**High-fat versus control diet in wild-type mouse heart lipids, positive mode**

Wild-type mice were fed either a 60% fat diet or a high-carbohydrate control diet from before birth to 75 days of age. Heart lipids were then measured by reversed-phase LC-MS in positive mode. These animals serve as controls in a study of CHCHD10 S55L mitochondrial cardiomyopathy.

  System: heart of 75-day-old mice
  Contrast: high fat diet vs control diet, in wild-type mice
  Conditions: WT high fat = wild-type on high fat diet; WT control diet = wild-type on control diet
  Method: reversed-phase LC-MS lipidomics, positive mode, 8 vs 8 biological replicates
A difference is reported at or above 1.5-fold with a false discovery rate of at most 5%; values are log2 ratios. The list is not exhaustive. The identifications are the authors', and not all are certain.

Of 262 compounds tested, 10 were higher and 9 lower in “WT high fat” than in “WT control diet”.

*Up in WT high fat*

| compound | log2 fold change | replicates agreeing |
| --- | --- | --- |
| SM 42:2;3O | +1.5 | 8/8 |
| PC 38:2 | +1.4 | 8/8 |
| PI 38:2 | +1.3 | 8/8 |
| SM 40:0;O3 | +1.3 | 8/8 |
| SM 34:0;O3 | +1.0 | 8/8 |
| PC O-40:4 | +0.9 | 8/8 |
| SM 42:1;3O | +0.8 | 8/8 |
| PC O-40:5 | +0.8 | 8/8 |
| PE 40:4 | +0.7 | 8/8 |
| PC O-38:5 | +0.6 | 8/8 |

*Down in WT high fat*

| name | log2 fold change | replicates agreeing |
| --- | --- | --- |
| PC 38:7 | -1.8 | 8/8 |
| PE 42:1 | -1.4 | 8/8 |
| PS 41:6 | -1.3 | 8/8 |
| PS 42:1 | -1.2 | 8/8 |
| PE 41:6 | -1.1 | 8/8 |
| PS 42:2 | -0.9 | 8/8 |
| PI 40:7 | -0.9 | 8/8 |
| PC O-32:0 | -0.8 | 8/8 |
| PC 31:0 | -0.8 | 8/8 |

Trihydroxylated sphingomyelins (SM 42:2;3O, SM 40:0;O3, SM 34:0;O3) and PC 38:2 increase with the high-fat diet. The highly unsaturated PC 38:7 and several odd- or very-long-chain PS and PE species decrease.